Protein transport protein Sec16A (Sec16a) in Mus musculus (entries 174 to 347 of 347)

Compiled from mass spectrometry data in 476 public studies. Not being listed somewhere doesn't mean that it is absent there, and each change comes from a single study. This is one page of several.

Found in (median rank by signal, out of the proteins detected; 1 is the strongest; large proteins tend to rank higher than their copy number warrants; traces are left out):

right ventricle	rank 2700 of 4900 (3 studies, 2100 to 3300)
small cell lung cancer cells	rank 2900 of 5700 (1 study)
spleen T cells	rank 2200 of 3300 (1 study)
bone marrow monocytes	rank 2500 of 4100 (1 study)
N9 microglia	rank 3100 of 6300 (1 study)
intestinal epithelial cells	rank 3300 of 7300 (1 study)
dorsal root ganglion	rank 3400 of 7900 (3 studies, 3200 to 3900)
aorta	rank 2600 of 4600 (2 studies, 2500 to 2800)
kidney medullary cells	rank 2500 of 4200 (1 study)
skeletal muscle	rank 2800 of 5100 (4 studies, 890 to 3400)
preMegE bone marrow progenitors	rank 2500 of 4200 (1 study)
preCFU-E bone marrow progenitors	rank 2600 of 4400 (1 study)
striatum	rank 3000 of 5700 (7 studies, 1600 to 4400)
paw skin	rank 3300 of 6900 (2 studies, 2800 to 3800)
neuroblastoma tumor	rank 3600 of 8200 (2 studies, 3200 to 4100)
forearm bone	rank 3200 of 6400 (1 study)
pelvis	rank 3200 of 6100 (1 study)
AML12 cells	rank 2600 of 4100 (3 studies, 2100 to 2700)
cortex	rank 3400 of 6700 (1 study)
cerebellum	rank 3400 of 6600 (5 studies, 2600 to 4000)
midbrain	rank 3000 of 5100 (1 study)
cancer-associated fibroblasts	rank 3100 of 5500 (1 study)
small intestine epithelium	rank 2900 of 4900 (1 study)
LM3 cells	rank 3200 of 5800 (1 study)
bone marrow neutrophils	rank 2700 of 4100 (2 studies, 2600 to 2800)
preosteoclasts	rank 3100 of 5600 (1 study)
olfactory bulb	rank 3000 of 5200 (2 studies, 2200 to 3900)
IMG microglial cells	rank 3700 of 7700 (2 studies, 3500 to 4000)
soleus muscle	rank 3000 of 5000 (3 studies, 2300 to 3300)
cortico-hippocampal neurons	rank 2700 of 4000 (1 study)
peritoneal macrophages	rank 3600 of 6800 (1 study)
cultured microglia	rank 3700 of 7000 (1 study)
dentate gyrus	rank 3000 of 4700 (1 study)
Hoxb8 progenitor cells	rank 3100 of 4800 (1 study)
spinal cord	rank 3300 of 5300 (2 studies, 1600 to 5000)
frontal cortex	rank 3500 of 5400 (2 studies, 2900 to 4100)
hypothalamus	rank 3900 of 6700 (4 studies, 3600 to 5000)
sciatic nerve	rank 4000 of 7100 (2 studies, 3800 to 4200)
MEF cells	rank 3400 of 5100 (1 study)
BV-2 cells	rank 3900 of 6200 (3 studies, 2100 to 3900)

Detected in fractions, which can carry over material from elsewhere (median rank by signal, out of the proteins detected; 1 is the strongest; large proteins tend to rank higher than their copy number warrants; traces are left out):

primary myoblasts, cytoplasm	rank 420 of 3800 (1 study)
cerebral cortex, cytosol	rank 780 of 8200 (1 study)
hippocampus, cytosol	rank 870 of 7800 (1 study)
bone marrow, membranes	rank 1200 of 8500 (1 study)
liver, post-nuclear supernatant	rank 810 of 3800 (1 study)
pluripotent stem cells, chromatin	rank 1000 of 5600 (1 study)
liver, cytoplasm	rank 1500 of 6600 (1 study)
liver, nuclear extract	rank 1900 of 6500 (1 study)
bone marrow, cytoplasm	rank 2200 of 8000 (1 study)
cerebral cortex, synaptosomes	rank 2300 of 8100 (1 study)
hippocampus, synaptosomes	rank 2400 of 8100 (1 study)

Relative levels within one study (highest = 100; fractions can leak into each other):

liver 100, kidney 78, brain 52
liver 100, kidney 81, brain 56
liver 100, large intestine 80, kidney 74, stomach 67, down to bone marrow 40
fractions of neural stem cells: cytosol 100, whole 87, nucleus 24
fractions of 4T1 cells: large extracellular vesicles 100, 2800 g pellet 99, small extracellular vesicles 74, blebbisomes 28

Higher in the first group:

wild-type C. rodentium-attached cells (6 dpi) vs uninfected, in EpCAM+ colonic epithelial cells sorted from distal colon of C57BL/6 mice: 1.7× (n=3)
CRM12 C. rodentium-attached cells (6 dpi) vs uninfected, in EpCAM+ colonic epithelial cells sorted from distal colon of C57BL/6 mice: 1.6× (n=3)
8 weeks high-fat diet vs 8 weeks regular chow, in epididymal visceral white adipose tissue of mice: 4.7× (n=5)
4 weeks high-fat diet then 4 weeks chow vs 8 weeks regular chow, in epididymal visceral white adipose tissue of mice: 3.9× (n=5)
medium from Atg7 knockout adipocytes vs medium from wild type adipocytes, both on high-fat diet, in medium conditioned for 24 h by gonadal white adipose tissue adipocytes from high-fat-diet-fed mice: 2.1× (n=4)
wild-type Citrobacter rodentium infection vs uninfected, in intestinal epithelial cells isolated from the colon of mice: 1.3× (n=2)
Slc33a1 knockout with empty vector vs Slc33a1 cDNA add-back, in Slc33a1 knockout KPK mouse lung cancer cells: 1.4× (n=3)
postnatal day 5 vs day 2, in oocytes isolated from mouse ovaries: 1.8× (n=6)
Ypel5 conditional knockout vs wild type, in sorted blood reticulocytes of mice: 1.5× (n=3)

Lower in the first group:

Lactobacillus reuteri lysate vs untreated, day 2 of differentiation, in 3T3-L1 adipocytes differentiated in culture: 2.1× (n=4)
anti-IgM (40 h) vs naive, in B cells purified from lymph nodes of adult C57BL/6 mice: 1.5× (n=3)
anti-IgM + anti-CD40 (40 h) vs naive, in B cells purified from lymph nodes of adult C57BL/6 mice: 1.6× (n=3)
NMDA-induced chemical LTD vs untreated, in primary cortical neurons cultured from E16.5 C57BL/6 mouse embryos: 1.4× (n=4)
CYLD-deficient vs wild-type, day 4 of reprogramming, in mouse embryonic fibroblasts and early iPSC colonies during reprogramming with Yamanaka factors: 2× (n=3)
48 h vs 0 h, in mouse embryonic stem cell-derived gastruloids: 1.6× (n=3)
96 h vs 0 h, in mouse embryonic stem cell-derived gastruloids: 1.5× (n=3)
120 h vs 0 h, in mouse embryonic stem cell-derived gastruloids: 1.5× (n=3)
heterozygous Chchd10 mutant knock-in vs wild type, in heart tissue of mice: 1.6× (n=4)
osmotic stress (sucrose 450 mosm/L, 24 h) vs control medium, both mock transfected, in mouse embryonic fibroblast (MEF) cells: 2× (n=5)
osmotic stress (sucrose 450 mosm/L, 24 h) vs control medium, both Bpgm knockdown, in mouse embryonic fibroblast (MEF) cells: 3.1× (n=5)
24 h 2D culture of primary hepatocytes vs whole liver, in primary hepatocytes isolated from liver of adult male C57BL/6NTac mice and 2D-cultured vs liver of adult male C57BL/6NTac mice: 1.7× (n=8)

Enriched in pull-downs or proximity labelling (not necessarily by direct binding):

Twinkle-K320E-APEX2 vs empty vector, in APEX2 proximity-labelling streptavidin pull-downs from mouse C2C12 myoblasts: quantified only in K320E-APEX2 (n=3)
FLNc d18-21 pull-down vs FLNc d1-3 pull-down, in pull-downs with recombinant human FLNc domains from lysates of differentiated mouse C2 myotubes: quantified only in FLNc d18-21 bait (n=5)
GFP-Eps8 pull-down vs GFP alone, both untreated, in anti-GFP pull-downs from mouse CAD cells: quantified only in Eps8 untreated (n=5)
AP-2 alpha immunoprecipitation vs control IgG immunoprecipitation, in anti-AP-2 alpha and control IgG immunoprecipitates from cerebellum of 8-week-old wild-type mice: quantified only in AP-2 alpha IP (n=4)
wild-type bait pull-down vs control pull-down, in affinity pull-downs from cultured mouse cells: 4.1× (n=3)
BirA*-LSD1 pull-down vs BirA*-NLS, before retinoic acid, in streptavidin pull-downs from mouse embryonic stem cells stably expressing BirA* fusion proteins: 3.1× (n=4)
TRF2 ChIP vs IgG ChIP, in ChIP pull-downs of crosslinked chromatin from mouse R1E embryonic stem cells: 220× (n=4)
EED pull-down vs control IgG, in co-immunoprecipitations from wild-type mouse embryonic stem cells: quantified only in EED pull-down (n=3)
BirA*-LPP proximity labelling vs BirA* alone, in streptavidin pull-downs of biotinylated proteins from mouse im-PSC-C2 pancreatic fibroblasts: 2.1× (n=3)
BirA*-TRIP6 proximity labelling vs BirA* alone, in streptavidin pull-downs of biotinylated proteins from mouse im-PSC-C2 pancreatic fibroblasts: 4.3× (n=3)
BirA*-p130Cas proximity labelling vs BirA* alone, in streptavidin pull-downs of biotinylated proteins from mouse im-PSC-C2 pancreatic fibroblasts: 2.6× (n=3)
GST-Zfp697 pull-down vs GST alone, in GST pull-downs from nuclear extracts of livers of adult male C57BL/6N mice: quantified only in GST-Zfp697 (n=3)
KLF5 antibody pull-down vs IgG control, in anti-KLF5 and control IgG immunoprecipitations from mouse trophoblast stem cells: 6× (n=3)

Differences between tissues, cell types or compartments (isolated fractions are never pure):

brain capillary fraction vs whole brain lysate, in Mus musculus: 4.4× higher (n=4)
distal vs proximal colon epithelium, in Mus musculus: 8.1× lower (n=4)
dorsal spinal cord vs dorsal root ganglia, in Mus musculus: 1.5× lower (n=6)
kidney vs brain, in Mus musculus: 1.5× higher (n=2)
kidney vs brain, in Mus musculus: 1.4× higher (n=2)
kidney vs liver, ZT10, in Mus musculus nuclear extract: 1.8× lower (n=3)
liver vs brain, in Mus musculus: 1.9× higher (n=2)
liver vs brain, in Mus musculus: 1.8× higher (n=2)
lung vs liver, ZT7, in Mus musculus nuclear extract: 2.2× lower (n=3)
lung vs liver, ZT10, in Mus musculus nuclear extract: 1.8× lower (n=3)
nucleus vs whole cell input, in mouse neural stem cells: 3.5× lower (n=4)
nucleus vs cytosol, in mouse neural stem cells: 4.1× lower (n=4)
pDC vs cDC1, in Mus musculus: 2× higher (n=4)
pDC vs cDC2, in Mus musculus: 1.6× higher (n=4)

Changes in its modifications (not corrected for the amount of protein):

S1028 phosphorylation (E9QAT4): BCNU and auranofin (2 h) vs untreated, both stimulated with insulin, in 3T3-L1 adipocytes differentiated in culture from fibroblasts: 1.5× lower (n=4)
S1028 phosphorylation (E9QAT4): Ybx1 shRNA knockdown vs non-targeting shRNA, in mouse Ba/F3 pro-B cells expressing JAK2 V617F: 1.7× lower (n=4)
S1028 phosphorylation (E9QAT4): day 3 vs day 1 after plating, Erk1 R84H, in mouse NIH3T3 cell clones stably expressing human Erk1: 2.8× lower (n=3)
S1030 phosphorylation (E9QAT4): EPO vs untreated, wild-type JAK2, in mouse Ba/F3 pro-B cells expressing JAK2: 3.8× lower (n=4)
S1030 phosphorylation (E9QAT4): ruxolitinib and EPO vs EPO alone, wild-type JAK2, in mouse Ba/F3 pro-B cells expressing JAK2: 4.3× higher (n=4)
S1238 phosphorylation (E9QAT4): ruxolitinib and EPO vs EPO alone, wild-type JAK2, in mouse Ba/F3 pro-B cells expressing JAK2: 9.8× lower (n=4)
S1238 and/or S1242 phosphorylation (E9QAT4): 32 °C vs 37 °C, both in 350 mOsm/l medium, in quiescent primary lung fibroblasts from mice, grown to confluence in culture: 1.3× lower (n=2)
S1239 phosphorylation (E9QAT4): 450 mOsm/l medium vs 350 mOsm/l control, both at 37 °C, in quiescent primary lung fibroblasts from mice, grown to confluence in culture: 1.6× higher (n=2)
S1239 phosphorylation (E9QAT4): 32 °C vs 37 °C, both in 350 mOsm/l medium, in quiescent primary lung fibroblasts from mice, grown to confluence in culture: 1.8× lower (n=2)
S1242 phosphorylation (E9QAT4): dexamethasone vs untreated, both insulin-stimulated, in mouse 3T3-L1 adipocytes differentiated in culture: 2× higher (n=4)
S1242 phosphorylation (E9QAT4): dexamethasone vs untreated, both unstimulated, in mouse 3T3-L1 adipocytes differentiated in culture: 2.1× higher (n=4)
S1242 phosphorylation (E9QAT4): hepatocyte Lkb1 knockout vs wild type, fasted, in liver of adult male fasted mice with inducible hepatocyte-specific Lkb1 deletion or Cre-negative Lkb1 flox littermate controls: 21× higher (n=4)
S1245 phosphorylation (E9QAT4): dexamethasone vs untreated, both insulin-stimulated, in mouse 3T3-L1 adipocytes differentiated in culture: 1.9× higher (n=4)
S1245 phosphorylation (E9QAT4): 450 mOsm/l medium vs 350 mOsm/l control, both at 37 °C, in quiescent primary lung fibroblasts from mice, grown to confluence in culture: 1.4× higher (n=2)
S1245 phosphorylation (E9QAT4): 32 °C vs 37 °C, both in 350 mOsm/l medium, in quiescent primary lung fibroblasts from mice, grown to confluence in culture: 1.4× lower (n=2)
S1245 phosphorylation (E9QAT4): day 3 vs day 1 after plating, Erk1 R84H, in mouse NIH3T3 cell clones stably expressing human Erk1: 3.7× lower (n=3)
S1323 phosphorylation (E9QAT4): dexamethasone vs untreated, both insulin-stimulated, in mouse 3T3-L1 adipocytes differentiated in culture: 3.5× higher (n=4)
S1323 phosphorylation (E9QAT4): dexamethasone vs untreated, both unstimulated, in mouse 3T3-L1 adipocytes differentiated in culture: 3.5× higher (n=4)
S1323 phosphorylation (E9QAT4): 450 mOsm/l medium vs 350 mOsm/l control, both at 37 °C, in quiescent primary lung fibroblasts from mice, grown to confluence in culture: 1.7× higher (n=2)
S1323 phosphorylation (E9QAT4): 32 °C vs 37 °C, both in 350 mOsm/l medium, in quiescent primary lung fibroblasts from mice, grown to confluence in culture: 2× lower (n=2)
S1342 phosphorylation (E9QAT4): 32 °C vs 37 °C, both in 350 mOsm/l medium, in quiescent primary lung fibroblasts from mice, grown to confluence in culture: 1.3× lower (n=2)
S1342 phosphorylation (E9QAT4): day 3 vs day 1 after plating, Erk1 R84H, in mouse NIH3T3 cell clones stably expressing human Erk1: 2.3× lower (n=3)
S1342 phosphorylation (E9QAT4): BVD-523 vs no inhibitor, Erk1 R84S, day 3, in mouse NIH3T3 cell clones stably expressing human Erk1: 2.7× lower (n=3)
S1362 phosphorylation (E9QAT4): high KCl (56 mM, 5 min) vs low KCl (5.6 mM, 5 min), in cultured hippocampal neurons from mouse embryos (DIV21): 2.3× higher (n=4)
S1362 and/or S1365 phosphorylation (E9QAT4): Ybx1 shRNA knockdown vs non-targeting shRNA, in mouse Ba/F3 pro-B cells expressing JAK2 V617F: 1.6× lower (n=4)
S1365 phosphorylation (E9QAT4): high KCl (56 mM, 5 min) vs low KCl (5.6 mM, 5 min), in cultured hippocampal neurons from mouse embryos (DIV21): 2.2× higher (n=4)
S1368 phosphorylation (E9QAT4): high KCl (56 mM, 5 min) vs low KCl (5.6 mM, 5 min), in cultured hippocampal neurons from mouse embryos (DIV21): 2.4× higher (n=4)
S1371 phosphorylation (E9QAT4): JAK2 V617F vs wild-type JAK2, both untreated, in mouse Ba/F3 pro-B cells expressing JAK2: 1.7× lower (n=4)
S1384 phosphorylation (E9QAT4): chronic insulin vs untreated, both insulin-stimulated, in mouse 3T3-L1 adipocytes differentiated in culture: 4.3× lower (n=4)
S1995 phosphorylation (E9QAT4): insulin (100 nM, 10 min) vs no insulin, in control cells, in mouse 3T3-L1 adipocytes differentiated in culture: 4.7× higher (n=6)
S1995 phosphorylation (E9QAT4): insulin (100 nM, 10 min) vs no insulin, in dexamethasone-treated cells, in mouse 3T3-L1 adipocytes differentiated in culture: 3.8× higher (n=4)
S1995 phosphorylation (E9QAT4): etoposide (0.5 µM, 4 h) vs untreated, in mouse embryonic stem cells grown in SILAC medium: 1.9× lower (n=2)
S1995 phosphorylation (E9QAT4): 4OHT induction of cRAF-ErT2 (2 h) vs non-induced, both with DMSO, in Erk1-knockout, Erk2-null mouse embryonic stem cells expressing analogue-sensitive Erk2 Q103A and inducible cRAF-ErT2: 1.6× higher (n=3)
S1995 phosphorylation (E9QAT4): 1-NM-PP1 vs DMSO pretreatment, both with 4OHT induction, in Erk1-knockout, Erk2-null mouse embryonic stem cells expressing analogue-sensitive Erk2 Q103A and inducible cRAF-ErT2: 1.6× lower (n=3)
S2043 phosphorylation (E9QAT4): BCNU and auranofin (2 h) vs untreated, both without insulin, in 3T3-L1 adipocytes differentiated in culture from fibroblasts: 3.2× higher (n=4)
S2043 phosphorylation (E9QAT4): BCNU and auranofin (2 h) vs untreated, both stimulated with insulin, in 3T3-L1 adipocytes differentiated in culture from fibroblasts: 3.8× higher (n=4)
S2043 phosphorylation (E9QAT4): TNF vs untreated, both insulin-stimulated, in mouse 3T3-L1 adipocytes differentiated in culture: 1.5× lower (n=4)
S2043 phosphorylation (E9QAT4): TNF vs untreated, both unstimulated, in mouse 3T3-L1 adipocytes differentiated in culture: 2.1× lower (n=4)
S2043 phosphorylation (E9QAT4): antimycin A vs untreated, both unstimulated, in mouse 3T3-L1 adipocytes differentiated in culture: 1.8× higher (n=4)
S2043 phosphorylation (E9QAT4): EPO vs untreated, wild-type JAK2, in mouse Ba/F3 pro-B cells expressing JAK2: 1.6× higher (n=4)
S2043 phosphorylation (E9QAT4): ruxolitinib and EPO vs EPO alone, wild-type JAK2, in mouse Ba/F3 pro-B cells expressing JAK2: 3.2× lower (n=4)
S2043 phosphorylation (E9QAT4): AgRP neuron-activating transgene vs control genotype, both with intact Npy, 4 h stimulation, in liver of mice: 1.5× lower (n=6)
S2053 phosphorylation (E9QAT4): TNF vs untreated, both insulin-stimulated, in mouse 3T3-L1 adipocytes differentiated in culture: 1.6× lower (n=4)
S2053 phosphorylation (E9QAT4): TNF vs untreated, both unstimulated, in mouse 3T3-L1 adipocytes differentiated in culture: 1.7× lower (n=4)
S2053 phosphorylation (E9QAT4): HBSS starvation (1 h) vs fed DMEM, in ULK1-re-expressing cells, in ULK1/ULK2 double knockout mouse embryonic fibroblasts: 1.5× higher (n=5)
S2053 phosphorylation (E9QAT4): 450 mOsm/l medium vs 350 mOsm/l control, both at 37 °C, in quiescent primary lung fibroblasts from mice, grown to confluence in culture: 1.5× higher (n=2)
S2058 phosphorylation (E9QAT4): TNF vs untreated, both insulin-stimulated, in mouse 3T3-L1 adipocytes differentiated in culture: 1.5× lower (n=4)
S2058 phosphorylation (E9QAT4): TNF vs untreated, both unstimulated, in mouse 3T3-L1 adipocytes differentiated in culture: 1.8× lower (n=4)
S2058 phosphorylation (E9QAT4): HBSS starvation (1 h) vs fed DMEM, in ULK1-re-expressing cells, in ULK1/ULK2 double knockout mouse embryonic fibroblasts: 1.5× higher (n=5)
S2063 phosphorylation (E9QAT4): 450 mOsm/l medium vs 350 mOsm/l control, both at 37 °C, in quiescent primary lung fibroblasts from mice, grown to confluence in culture: 1.5× higher (n=2)
S2070 phosphorylation (E9QAT4): 450 mOsm/l medium vs 350 mOsm/l control, both at 37 °C, in quiescent primary lung fibroblasts from mice, grown to confluence in culture: 1.6× higher (n=2)
S2086 phosphorylation (E9QAT4): pilocarpine-induced status epilepticus vs mock treatment, both 4 h after, diazepam given to both, in hippocampus of adult male C57BL/6N mice: 1.3× higher (n=4)
S2101 phosphorylation (E9QAT4): ruxolitinib and EPO vs EPO alone, wild-type JAK2, in mouse Ba/F3 pro-B cells expressing JAK2: 1.8× lower (n=4)
S2101 phosphorylation (E9QAT4): enalapril and metoprolol vs saline, in sham-operated mice, in left ventricle tissue of adult mice: 2× lower (n=6)
S2101 phosphorylation (E9QAT4): long-acting glucagon analogue vs vehicle, chow diet, in liver of mice: 1.5× higher (n=4)
S2101 phosphorylation (E9QAT4): 32 °C vs 37 °C, both in 350 mOsm/l medium, in quiescent primary lung fibroblasts from mice, grown to confluence in culture: 1.6× lower (n=2)
S311 phosphorylation (E9QAT4): etoposide (0.5 µM, 4 h) vs untreated, in mouse embryonic stem cells grown in SILAC medium: 3.5× lower (n=2)
S554 phosphorylation (E9QAT4): Ybx1 shRNA knockdown vs non-targeting shRNA, in mouse Ba/F3 pro-B cells expressing JAK2 V617F: 1.6× lower (n=4)
S554 phosphorylation (E9QAT4): HBSS starvation (1 h) vs fed DMEM, in ULK1-re-expressing cells, in ULK1/ULK2 double knockout mouse embryonic fibroblasts: 2× higher (n=5)
S558 phosphorylation (E9QAT4): BCNU and auranofin (2 h) vs untreated, both stimulated with insulin, in 3T3-L1 adipocytes differentiated in culture from fibroblasts: 3.3× higher (n=4)
S558 phosphorylation (E9QAT4): insulin (100 nM, 10 min) vs no insulin, in dexamethasone-treated cells, in mouse 3T3-L1 adipocytes differentiated in culture: quantified only in dex insulin (n=4)
S558 phosphorylation (E9QAT4): insulin (100 nM, 10 min) vs no insulin, in MPQ-treated cells, in mouse 3T3-L1 adipocytes differentiated in culture: quantified only in MPQ insulin (n=4)
S558 phosphorylation (E9QAT4): chronic insulin vs untreated, both insulin-stimulated, in mouse 3T3-L1 adipocytes differentiated in culture: 3.7× lower (n=4)
S558 phosphorylation (E9QAT4): 30 min of epiblast-like cell induction vs untreated, in mouse embryonic stem cells (E14TG2a) differentiated towards epiblast-like cells: quantified only in 30 min (n=4)
S583 phosphorylation (E9QAT4): chronic insulin vs untreated, both insulin-stimulated, in mouse 3T3-L1 adipocytes differentiated in culture: 6.5× higher (n=4)
S583 phosphorylation (E9QAT4): antimycin A vs untreated, both insulin-stimulated, in mouse 3T3-L1 adipocytes differentiated in culture: 19× higher (n=4)
T2103 phosphorylation (E9QAT4): high KCl (56 mM, 5 min) vs low KCl (5.6 mM, 5 min), in cultured hippocampal neurons from mouse embryos (DIV21): 1.6× higher (n=4)
T580 phosphorylation (E9QAT4): chronic insulin vs untreated, both insulin-stimulated, in mouse 3T3-L1 adipocytes differentiated in culture: 3.8× higher (n=4)
Y1244 phosphorylation (E9QAT4): chronic insulin vs untreated, both insulin-stimulated, in mouse 3T3-L1 adipocytes differentiated in culture: 2× lower (n=4)
Y1998 phosphorylation (E9QAT4): insulin (100 nM, 10 min) vs no insulin, in control cells, in mouse 3T3-L1 adipocytes differentiated in culture: 5× higher (n=6)